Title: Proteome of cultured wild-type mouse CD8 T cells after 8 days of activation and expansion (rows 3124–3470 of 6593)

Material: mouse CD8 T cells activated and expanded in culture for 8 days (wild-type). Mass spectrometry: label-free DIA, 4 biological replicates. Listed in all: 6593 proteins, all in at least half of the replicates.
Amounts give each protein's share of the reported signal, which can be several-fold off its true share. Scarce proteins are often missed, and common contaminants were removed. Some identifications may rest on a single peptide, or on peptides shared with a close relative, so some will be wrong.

Gene,Name,Share (ppm),Detected in
Ube2q1,Ubiquitin-conjugating enzyme E2 Q1,20,4/4
Mrps7,Small ribosomal subunit protein uS7m,20,4/4
Atf7ip,Activating transcription factor 7-interacting protein 1,20,4/4
Ahcyl1,S-adenosylhomocysteine hydrolase-like protein 1,20,4/4
Mrpl1,Large ribosomal subunit protein uL1m,20,4/4
Rnf114,E3 ubiquitin-protein ligase RNF114,20,4/4
Cdk7,Cyclin-dependent kinase 7,20,4/4
Lnpk,Endoplasmic reticulum junction formation protein lunapark,20,4/4
Znf326,DBIRD complex subunit ZNF326,20,4/4
Uck2,Uridine-cytidine kinase 2,20,4/4
Pwwp2a,PWWP domain-containing protein 2A,20,4/4
Siae,Sialate O-acetylesterase,20,4/4
Armc8,Armadillo repeat-containing protein 8,19,4/4
Msto1,Protein misato homolog 1,19,4/4
Cog5,Conserved oligomeric Golgi complex subunit 5,19,4/4
Polr1b,DNA-directed RNA polymerase I subunit RPA2,19,4/4
Ssbp2/Ssbp3,Single-stranded DNA-binding protein 2,19,4/4
Yipf4,Protein YIPF4,19,4/4
Zmiz1/Zmiz2,Zinc finger MIZ domain-containing protein 1,19,4/4
Inpp5k,Inositol polyphosphate 5-phosphatase K,19,4/4
Setd1a,Histone-lysine N-methyltransferase SETD1A,19,4/4
Abhd16a,Phosphatidylserine lipase ABHD16A,19,4/4
Mark3/Mark2/Mark4,MAP/microtubule affinity-regulating kinase 3,19,4/4
Vti1a,Vesicle transport through interaction with t-SNAREs homolog 1A,19,4/4
Dnajc15,DnaJ homolog subfamily C member 15,19,4/4
Cmss1,Protein CMSS1,19,4/4
Lmna,Prelamin-A/C,19,4/4
Tars2,"Threonine--tRNA ligase, mitochondrial",19,4/4
Man1a1,"Mannosyl-oligosaccharide 1,2-alpha-mannosidase IA",19,4/4
Ndufab1,"Acyl carrier protein, mitochondrial",19,4/4
Smpd4,Sphingomyelin phosphodiesterase 4,19,4/4
Cebpz,CCAAT/enhancer-binding protein zeta,19,4/4
Ncor1,Nuclear receptor corepressor 1,19,4/4
Rhot1,Mitochondrial Rho GTPase 1,19,4/4
Rps19bp1,Active regulator of SIRT1,19,4/4
Rgs10,Regulator of G-protein signaling 10,19,4/4
Setd3,Actin-histidine N-methyltransferase,19,4/4
Setd7,Histone-lysine N-methyltransferase SETD7,19,4/4
Bckdk,Branched-chain alpha-ketoacid dehydrogenase kinase,19,4/4
Smap1,Stromal membrane-associated protein 1,19,4/4
Hmgcl,"Hydroxymethylglutaryl-CoA lyase, mitochondrial",19,4/4
Tbk1,Serine/threonine-protein kinase TBK1,19,4/4
Wdr26,WD repeat-containing protein 26,19,4/4
Dtd1,D-aminoacyl-tRNA deacylase 1,19,4/4
Ints10,Integrator complex subunit 10,19,4/4
Carhsp1,Calcium-regulated heat stable protein 1,19,4/4
H6pd,GDH/6PGL endoplasmic bifunctional protein,19,4/4
Sirt2,NAD-dependent protein deacetylase sirtuin-2,19,4/4
Acsl3/Acsl4,Fatty acid CoA ligase Acsl3,19,4/4
Atxn1,Ataxin-1,19,4/4
Mad1l1,Mitotic spindle assembly checkpoint protein MAD1,19,4/4
Acacb/Acaca,Acetyl-CoA carboxylase 2,19,4/4
Mia3,Transport and Golgi organization protein 1 homolog,19,4/4
Vti1b,Vesicle transport through interaction with t-SNAREs homolog 1B,19,4/4
Mrpl39,Large ribosomal subunit protein mL39,19,4/4
Cyp20a1,Cytochrome P450 20A1,19,4/4
Cluh,Clustered mitochondria protein homolog,19,4/4
Chm,Rab proteins geranylgeranyltransferase component A 1,19,4/4
Sirt7,NAD-dependent protein deacetylase sirtuin-7,19,4/4
Vrk3,Serine/threonine-protein kinase VRK3,19,4/4
Dcun1d1,DCN1-like protein 1,19,4/4
Terf2,Telomeric repeat-binding factor 2,19,4/4
Dda1,DET1- and DDB1-associated protein 1,19,4/4
Ikbkg,NF-kappa-B essential modulator,19,4/4
Csnk2a2,Casein kinase II subunit alpha',19,4/4
Nit1,Deaminated glutathione amidase,19,4/4
Praf2,PRA1 family protein 2,19,4/4
Mrpl15,Large ribosomal subunit protein uL15m,19,4/4
Ptgr3,Prostaglandin reductase-3,19,4/4
Rfk,Riboflavin kinase,19,4/4
Rapgef2,Rap guanine nucleotide exchange factor 2,19,4/4
Strip1,Striatin-interacting protein 1,19,4/4
Nat2,Arylamine N-acetyltransferase 2,19,4/4
Myd88,Myeloid differentiation primary response protein MyD88,19,4/4
Pno1,RNA-binding protein PNO1,19,4/4
Polr1a,DNA-directed RNA polymerase I subunit RPA1,19,4/4
Cd37,Leukocyte antigen CD37,19,4/4
Vamp7,Vesicle-associated membrane protein 7,19,4/4
Coa7,Cytochrome c oxidase assembly factor 7,19,4/4
Dcaf8,DDB1- and CUL4-associated factor 8,19,4/4
Senp1,Sentrin-specific protease 1,19,4/4
Prkag1,5'-AMP-activated protein kinase subunit gamma-1,19,4/4
Rnf169,E3 ubiquitin-protein ligase RNF169,19,4/4
Atr,Serine/threonine-protein kinase ATR,19,4/4
Cdc16,Cell division cycle protein 16 homolog,19,4/4
Slc9a9,Sodium/hydrogen exchanger 9,19,3/4
Gabpb2,GA-binding protein subunit beta-2,19,4/4
Rif1,Telomere-associated protein RIF1,19,4/4
Gnl2,Nucleolar GTP-binding protein 2,19,4/4
Rabep2,Rab GTPase-binding effector protein 2,19,4/4
Pogz,Pogo transposable element with ZNF domain,19,4/4
Hibch,"3-hydroxyisobutyryl-CoA hydrolase, mitochondrial",19,4/4
Txnrd2/Txnrd1,"Thioredoxin reductase 2, mitochondrial",19,4/4
Cdkn2a,Tumor suppressor ARF,19,4/4
Scyl2,SCY1-like protein 2,19,4/4
Ctdspl2,CTD small phosphatase-like protein 2,19,4/4
Bid,BH3-interacting domain death agonist,19,4/4
Sec63,Translocation protein SEC63 homolog,18,4/4
Steep1,STING ER exit protein,18,4/4
Nelfcd,Negative elongation factor D,18,4/4
Parg,Poly(ADP-ribose) glycohydrolase,18,4/4
Uba5,Ubiquitin-like modifier-activating enzyme 5,18,4/4
Sell,L-selectin,18,4/4
Tubgcp4,Gamma-tubulin complex component 4,18,4/4
Trim21,E3 ubiquitin-protein ligase TRIM21,18,4/4
Echdc2,"Enoyl-CoA hydratase domain-containing protein 2, mitochondrial",18,4/4
Gsk3b,Glycogen synthase kinase-3 beta,18,4/4
Cops5,COP9 signalosome complex subunit 5,18,4/4
Syf2,Pre-mRNA-splicing factor SYF2,18,4/4
Cwf19l1,CWF19-like protein 1,18,4/4
Uaca,Uveal autoantigen with coiled-coil domains and ankyrin repeats,18,4/4
Mia2,Melanoma inhibitory activity protein 2,18,4/4
Asah1,Acid ceramidase,18,4/4
Irak4,Interleukin-1 receptor-associated kinase 4,18,4/4
Tubb2a/Tubb2b,Tubulin beta-2A chain,18,4/4
Nsd2,Histone-lysine N-methyltransferase NSD2,18,4/4
Exoc3,Exocyst complex component 3,18,4/4
Pex14,Peroxisomal membrane protein PEX14,18,4/4
Slc25a22,Mitochondrial glutamate carrier 1,18,4/4
Dera,Deoxyribose-phosphate aldolase,18,4/4
Prkcb,Protein kinase C beta type,18,4/4
Usp47,Ubiquitin carboxyl-terminal hydrolase 47,18,4/4
Sp1,Transcription factor Sp1,18,4/4
Daxx,Death domain-associated protein 6,18,4/4
Tax1bp1,Tax1-binding protein 1 homolog,18,4/4
Jun/Jund,Transcription factor Jun,18,4/4
P4ha1,Prolyl 4-hydroxylase subunit alpha-1,18,4/4
Fmc1,Protein FMC1 homolog,18,4/4
Gins4,DNA replication complex GINS protein SLD5,18,4/4
Mrps12,Small ribosomal subunit protein uS12m,18,4/4
Timm22,Mitochondrial import inner membrane translocase subunit Tim22,18,4/4
Cks1b,Cyclin-dependent kinases regulatory subunit 1,18,4/4
Wdr44,WD repeat-containing protein 44,18,4/4
Cryzl1,Quinone oxidoreductase-like protein 1,18,4/4
Pttg1ip,Pituitary tumor-transforming gene 1 protein-interacting protein,18,4/4
Il18r1,Interleukin-18 receptor 1,18,4/4
Lin9,Protein lin-9 homolog,18,4/4
Agfg2/Agfg1,Arf-GAP domain and FG repeat-containing protein 2,18,4/4
Akt2,RAC-beta serine/threonine-protein kinase,18,4/4
Hint2,Adenosine 5'-monophosphoramidase HINT2,18,4/4
Abcf3,ATP-binding cassette sub-family F member 3,18,4/4
Klc1,Kinesin light chain 1,18,4/4
Ndc1,Nucleoporin NDC1,18,4/4
H2-Q9,"H-2 class I histocompatibility antigen, Q9 alpha chain",18,4/4
Rpp25l,Ribonuclease P protein subunit p25-like protein,18,4/4
Pus10,tRNA pseudouridine synthase Pus10,18,4/4
Parp12,Protein mono-ADP-ribosyltransferase PARP12,18,4/4
Itm2b,Integral membrane protein 2B,18,4/4
Adprs,ADP-ribosylhydrolase ARH3,18,4/4
Prorsd1,Prolyl-tRNA synthetase associated domain-containing protein 1,18,4/4
Qki,KH domain-containing RNA-binding protein QKI,18,4/4
Lsg1,Large subunit GTPase 1 homolog,18,4/4
Usp8,Ubiquitin carboxyl-terminal hydrolase 8,18,4/4
Yipf3,Protein YIPF3,18,4/4
Mrpl41,Large ribosomal subunit protein mL41,18,4/4
Utp11,Probable U3 small nucleolar RNA-associated protein 11,18,4/4
Fut8,"Alpha-(1,6)-fucosyltransferase",18,4/4
Ssu72,RNA polymerase II subunit A C-terminal domain phosphatase SSU72,18,4/4
Sap30,Histone deacetylase complex subunit SAP30,18,4/4
Ercc6l,DNA excision repair protein ERCC-6-like,18,4/4
Man1a2,"Mannosyl-oligosaccharide 1,2-alpha-mannosidase IB",18,4/4
Vps18,Vacuolar protein sorting-associated protein 18 homolog,18,4/4
Tssc4,U5 small nuclear ribonucleoprotein TSSC4,18,4/4
Fxyd5,FXYD domain-containing ion transport regulator 5,18,4/4
Atn1,Atrophin-1,18,4/4
Ppp1r9b,Neurabin-2,18,4/4
Ube2d1,Ubiquitin-conjugating enzyme E2 D1,18,4/4
Mrpl58,Large ribosomal subunit protein mL62,18,4/4
Cmpk2,"UMP-CMP kinase 2, mitochondrial",18,4/4
Tnfaip8,Tumor necrosis factor alpha-induced protein 8,18,4/4
Gga1,ADP-ribosylation factor-binding protein GGA1,18,4/4
Nit2,Omega-amidase NIT2,18,4/4
Ppm1a,Protein phosphatase 1A,18,4/4
Exoc7,Exocyst complex component 7,18,4/4
Chtf18,Chromosome transmission fidelity protein 18 homolog,18,4/4
Taf5l,TAF5-like RNA polymerase II p300/CBP-associated factor-associated factor 65 kDa subunit 5L,18,4/4
Timm23,Mitochondrial import inner membrane translocase subunit Tim23,18,4/4
Ggps1,Geranylgeranyl pyrophosphate synthase,18,4/4
Larp4,La-related protein 4,18,4/4
Pon2,Serum paraoxonase/arylesterase 2,18,4/4
Sh2d2a,SH2 domain-containing protein 2A,17,4/4
Pxn,Paxillin,17,4/4
Smarca2,SWI/SNF-related matrix-associated actin-dependent regulator of chromatin subfamily A member 2,17,4/4
Tom1,Target of Myb1 membrane trafficking protein,17,4/4
Galt,Galactose-1-phosphate uridylyltransferase,17,4/4
Usp25,Ubiquitin carboxyl-terminal hydrolase 25,17,4/4
Mcat,"Malonyl-CoA-acyl carrier protein transacylase, mitochondrial",17,4/4
Znf512,Zinc finger protein 512,17,4/4
Golga3,Golgin subfamily A member 3,17,4/4
Vcl,Vinculin,17,4/4
Cyld,Ubiquitin carboxyl-terminal hydrolase CYLD,17,4/4
Dars2,"Aspartate--tRNA ligase, mitochondrial",17,4/4
Rbmx2,"RNA-binding motif protein, X-linked 2",17,4/4
Ilvbl,2-hydroxyacyl-CoA lyase 2,17,4/4
Thap11,THAP domain-containing protein 11,17,4/4
Bcs1l,Mitochondrial chaperone BCS1,17,4/4
Med20,Mediator of RNA polymerase II transcription subunit 20,17,4/4
Gsk3a,Glycogen synthase kinase-3 alpha,17,4/4
Cdk19,Cyclin-dependent kinase 19,17,4/4
Mdc1,Mediator of DNA damage checkpoint protein 1,17,4/4
Med25,Mediator of RNA polymerase II transcription subunit 25,17,4/4
Bud13,BUD13 homolog,17,4/4
Ppme1,Protein phosphatase methylesterase 1,17,4/4
Cyba,Cytochrome b-245 light chain,17,4/4
Nsdhl,"Sterol-4-alpha-carboxylate 3-dehydrogenase, decarboxylating",17,4/4
Itga6,Integrin alpha-6,17,4/4
Ubap2,Ubiquitin-associated protein 2,17,4/4
Cyfip1,Cytoplasmic FMR1-interacting protein 1,17,4/4
Spata31f3,Protein SPATA31F3,17,4/4
Tpx2,Targeting protein for Xklp2,17,4/4
Smg1,Serine/threonine-protein kinase SMG1,17,4/4
Gipc1,PDZ domain-containing protein GIPC1,17,4/4
Mphosph6,M-phase phosphoprotein 6,17,4/4
Gcat,"2-amino-3-ketobutyrate coenzyme A ligase, mitochondrial",17,4/4
Faim,Fas apoptotic inhibitory molecule 1,17,4/4
Ccdc50,Coiled-coil domain-containing protein 50,17,4/4
Thoc6,THO complex subunit 6 homolog,17,4/4
Pik3cg,"Phosphatidylinositol 4,5-bisphosphate 3-kinase catalytic subunit gamma isoform",17,4/4
Mrpl35,Large ribosomal subunit protein bL35m,17,4/4
Scyl1,N-terminal kinase-like protein,17,4/4
Znf22,Zinc finger protein 22,17,4/4
Med17,Mediator of RNA polymerase II transcription subunit 17,17,4/4
Naxd,ATP-dependent (S)-NAD(P)H-hydrate dehydratase,17,4/4
Gnl1,Guanine nucleotide-binding protein-like 1,17,4/4
Prf1,Perforin-1,17,4/4
Orc1,Origin recognition complex subunit 1,17,4/4
Klhl25,Kelch-like protein 25,17,4/4
Pcdhga4,Protocadherin gamma-A4,17,4/4
Fbxl8,F-box/LRR-repeat protein 8,17,4/4
Psmg4,Proteasome assembly chaperone 4,17,4/4
Nup188,Nucleoporin NUP188,17,4/4
Ndufaf1,"Complex I intermediate-associated protein 30, mitochondrial",17,4/4
Fadd,FAS-associated death domain protein,17,4/4
Nt5e,5'-nucleotidase,17,4/4
Hgs,Hepatocyte growth factor-regulated tyrosine kinase substrate,17,4/4
Isy1,Pre-mRNA-splicing factor ISY1 homolog,17,4/4
Kri1,Protein KRI1 homolog,17,4/4
Runx2,Runt-related transcription factor 2,17,4/4
Stx5,Syntaxin-5,17,4/4
Sla2,Src-like-adapter 2,17,4/4
Pde12,"2',5'-phosphodiesterase 12",17,4/4
Nol9,Polynucleotide 5'-hydroxyl-kinase NOL9,17,4/4
Ensa,Alpha-endosulfine,17,4/4
Mrpl13,Large ribosomal subunit protein uL13m,17,4/4
Ppa2,"Inorganic pyrophosphatase 2, mitochondrial",17,4/4
Virma,Protein virilizer homolog,17,4/4
Osbpl5,Oxysterol-binding protein-related protein 5,17,4/4
Itk,Tyrosine-protein kinase ITK/TSK,17,4/4
Zer1,Protein zer-1 homolog,17,4/4
Taf12,Transcription initiation factor TFIID subunit 12,17,4/4
Ppp1r21,Protein phosphatase 1 regulatory subunit 21,17,4/4
Znf592,Zinc finger protein 592,17,4/4
Knstrn,Small kinetochore-associated protein,17,4/4
Tapt1,Transmembrane anterior posterior transformation protein 1,17,4/4
Polb,DNA polymerase beta,17,4/4
Tnip1,TNFAIP3-interacting protein 1,17,4/4
Isoc2a,Isochorismatase domain-containing protein 2A,17,4/4
Sppl2a,Signal peptide peptidase-like 2A,17,4/4
Syvn1,E3 ubiquitin-protein ligase synoviolin,17,4/4
Clvs2,Clavesin-2,17,4/4
Hddc2,5'-deoxynucleotidase HDDC2,17,4/4
Znf622,Cytoplasmic 60S subunit biogenesis factor ZNF622,17,4/4
Sbf1,Myotubularin-related protein 5,17,4/4
Chd1l,Chromodomain-helicase-DNA-binding protein 1-like,17,4/4
Taco1,Translational activator of cytochrome c oxidase 1,17,4/4
Klhl6,Kelch-like protein 6,17,4/4
Pef1,Peflin,17,4/4
Nemp1,Nuclear envelope integral membrane protein 1,17,4/4
Ldah,Lipid droplet-associated hydrolase,17,4/4
Rpe,Ribulose-phosphate 3-epimerase,17,4/4
Baz1a,Bromodomain adjacent to zinc finger domain protein 1A,17,4/4
Cd82,CD82 antigen,17,4/4
Endog,"Endonuclease G, mitochondrial",17,4/4
Hsd11b1,11-beta-hydroxysteroid dehydrogenase 1,17,4/4
Degs1,Sphingolipid delta(4)-desaturase DES1,17,4/4
Tubgcp3,Gamma-tubulin complex component 3,17,4/4
Dtx3l,E3 ubiquitin-protein ligase DTX3L,17,4/4
Rngtt,mRNA-capping enzyme,17,4/4
Il4r,Interleukin-4 receptor subunit alpha,17,4/4
Golga5,Golgin subfamily A member 5,17,4/4
Galnt1,Polypeptide N-acetylgalactosaminyltransferase 1,17,4/4
Atp6v1f,V-type proton ATPase subunit F,17,4/4
Polr1e,DNA-directed RNA polymerase I subunit RPA49,17,4/4
Dennd2d,DENN domain-containing protein 2D,16,4/4
Tbc1d17,TBC1 domain family member 17,16,4/4
Cit,Citron Rho-interacting kinase,16,4/4
Amot,Angiomotin,16,4/4
Gale,UDP-glucose 4-epimerase,16,4/4
Atxn10,Ataxin-10,16,4/4
Acap2,"Arf-GAP with coiled-coil, ANK repeat and PH domain-containing protein 2",16,4/4
Rnf126,E3 ubiquitin-protein ligase RNF126,16,4/4
Polr2g,DNA-directed RNA polymerase II subunit RPB7,16,4/4
Lpp,Lipoma-preferred partner homolog,16,4/4
Suds3,Sin3 histone deacetylase corepressor complex component SDS3,16,4/4
Ptpmt1,Phosphatidylglycerophosphatase and protein-tyrosine phosphatase 1,16,4/4
Paip2,Polyadenylate-binding protein-interacting protein 2,16,4/4
Ube2v2,Ubiquitin-conjugating enzyme E2 variant 2,16,4/4
Lxn,Latexin,16,4/4
Fto,Alpha-ketoglutarate-dependent dioxygenase FTO,16,4/4
Hacd3,Very-long-chain (3R)-3-hydroxyacyl-CoA dehydratase 3,16,4/4
Cog7,Conserved oligomeric Golgi complex subunit 7,16,4/4
Oxsm,"3-oxoacyl-[acyl-carrier-protein] synthase, mitochondrial",16,4/4
Chmp1b2,Charged multivesicular body protein 1B2,16,4/4
Tbc1d10b,TBC1 domain family member 10B,16,4/4
Arhgef18,Rho guanine nucleotide exchange factor 18,16,4/4
Zc3h14,Zinc finger CCCH domain-containing protein 14,16,4/4
Vps35l,VPS35 endosomal protein-sorting factor-like,16,4/4
Crocc,Rootletin,16,4/4
Etv6,Transcription factor ETV6,16,4/4
Mrpl48,Large ribosomal subunit protein mL48,16,4/4
Psme4,Proteasome activator complex subunit 4,16,4/4
Lsm1,U6 snRNA-associated Sm-like protein LSm1,16,4/4
Tmf1,TATA element modulatory factor,16,4/4
Cnpy3,Protein canopy homolog 3,16,4/4
Ube2d2b,Ubiquitin-conjugating enzyme E2 D2B,16,4/4
Itgb1,Integrin beta-1,16,4/4
Rpp38,Ribonuclease P protein subunit p38,16,4/4
Phc3,Polyhomeotic-like protein 3,16,4/4
Maea,E3 ubiquitin-protein transferase MAEA,16,4/4
Tbrg4,FAST kinase domain-containing protein 4,16,4/4
Trappc9,Trafficking protein particle complex subunit 9,16,4/4
Emc3,ER membrane protein complex subunit 3,16,4/4
Lrch1,Leucine-rich repeat and calponin homology domain-containing protein 1,16,4/4
Pex19,Peroxisomal biogenesis factor 19,16,4/4
Faah,Fatty-acid amide hydrolase 1,16,4/4
Smad1/Smad2/Smad3,Mothers against decapentaplegic homolog 1,16,4/4
Ddx31,ATP-dependent DNA helicase DDX31,16,4/4
Smarcd1,SWI/SNF-related matrix-associated actin-dependent regulator of chromatin subfamily D member 1,16,4/4
Eya3,Protein phosphatase EYA3,16,4/4
Srek1,Splicing regulatory glutamine/lysine-rich protein 1,16,4/4
Sco2,"Protein SCO2 homolog, mitochondrial",16,4/4
Pag1,Phosphoprotein associated with glycosphingolipid-enriched microdomains 1,16,4/4
Dnajc1,DnaJ homolog subfamily C member 1,16,4/4
Recql,ATP-dependent DNA helicase Q1,16,4/4
Creld2,Protein disulfide isomerase Creld2,16,4/4
Arl6ip1,ADP-ribosylation factor-like protein 6-interacting protein 1,16,4/4
Fhod1,FH1/FH2 domain-containing protein 1,16,4/4
Vamp3/Vamp2,Vesicle-associated membrane protein 3,16,4/4
Rars2,"Probable arginine--tRNA ligase, mitochondrial",16,4/4
Ints2,Integrator complex subunit 2,16,4/4
Tbcc,Tubulin-specific chaperone C,16,4/4
Efr3a,Protein EFR3 homolog A,16,4/4
Vps51,Vacuolar protein sorting-associated protein 51 homolog,16,4/4
Riok1,Serine/threonine-protein kinase RIO1,16,4/4
Pum1,Pumilio homolog 1,16,4/4
Hsd3b6,3 beta-hydroxysteroid dehydrogenase/Delta 5-->4-isomerase type 6,16,4/4
Nipsnap3b,Protein NipSnap homolog 3B,16,4/4